**Sus scrofa SDHC – Succinate dehydrogenase cytochrome b560 subunit, mitochondrial**

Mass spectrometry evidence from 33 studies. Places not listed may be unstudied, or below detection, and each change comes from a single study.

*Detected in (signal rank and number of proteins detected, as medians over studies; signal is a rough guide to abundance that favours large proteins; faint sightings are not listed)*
- glomerulus: no. 230 of 1400 (1 study)
- oocytes: no. 270 of 1700 (1 study)
- heart left ventricle: no. 340 of 2400 (2 studies, 280 to 410)
- sperm: no. 310 of 1700 (1 study)
- monocyte-derived macrophages: no. 120 of 170 (1 study)
- monocyte-derived macrophages (Sus scrofa with Suid alphaherpesvirus 1): no. 140 of 200 (1 study)
- liver: no. 670 of 3700 (2 studies, 600 to 750)
- heart: no. 480 of 1700 (3 studies, 220 to 520)
- liver: no. 500 of 1500 (1 study)
- skeletal muscle (thigh): no. 580 of 1700 (1 study)
- caudate nucleus: no. 1000 of 5100 (1 study)
- sperm: no. 590 of 1500 (2 studies, 510 to 660)
- skeletal muscle (upper arm): no. 600 of 1600 (1 study)
- pancreatic ductal organoids: no. 1400 of 8300 (1 study)
- WSL cells: no. 950 of 3300 (2 studies, 660 to 1200)
- pancreas: no. 1400 of 6500 (2 studies, 860 to 2000)
- pituitary gland: no. 1500 of 6400 (1 study)
- skeletal muscle: no. 840 of 2100 (3 studies, 590 to 1200)
- longissimus dorsi muscle: no. 1400 of 5100 (1 study)
- vocal fold: no. 800 of 1600 (1 study)
- lung: no. 1800 of 6100 (1 study)
- heart: no. 880 of 1400 (1 study)
- right ventricle: no. 1800 of 5000 (1 study)
- left ventricle: no. 1800 of 5000 (1 study)
- adenohypophysis: no. 1400 of 2600 (1 study)
- muscle satellite cells: no. 1500 of 2700 (1 study)
- breast: no. 1400 of 2200 (1 study)
- cerebral cortex: no. 2100 of 4600 (1 study)
- left atrium: no. 2600 of 5200 (1 study)
- right atrium: no. 2600 of 5200 (1 study)
- lung: no. 2500 of 4600 (1 study)
- proximal colon: no. 2300 of 3500 (1 study)
- anterior pituitary cells: no. 3900 of 6400 (1 study)

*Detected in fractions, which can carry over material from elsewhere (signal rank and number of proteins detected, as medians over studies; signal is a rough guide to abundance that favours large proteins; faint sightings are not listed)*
- liver, microsomes: no. 480 of 1800 (1 study)

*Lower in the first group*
- 6 months vs 0 months old, small-body Lijiang pigs — longissimus dorsi muscle of small-body Lijiang pigs — 1.8x (n=3)
- DMD exon 52 deletion vs wild type, younger than 1 week — skeletal muscle of domestic pigs — 1.7x (n=4)